sec22bb Vesicle-trafficking protein SEC22b-B in Danio rerio [Q7SXP0]

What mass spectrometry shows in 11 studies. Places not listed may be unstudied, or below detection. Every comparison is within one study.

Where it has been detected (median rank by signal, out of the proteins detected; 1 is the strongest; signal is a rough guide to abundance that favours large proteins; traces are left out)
- retina; #89 of 1300 (1 study)
- brain; #220 of 800 (1 study)
- liver; #1100 of 5200 (1 study)
- embryo; #1500 of 5700 (2 studies, 820 to 2300)
- eye; #1100 of 2700 (1 study)
- PAC2 cells; #1700 of 6400 (1 study)
- sperm; #1500 of 4700 (1 study)
- larval trunk; #2200 of 5700 (1 study)
- endothelial cells; #1300 of 2000 (1 study)
- atrium; #2100 of 5300 (1 study)
- ventricle; #2400 of 5000 (1 study)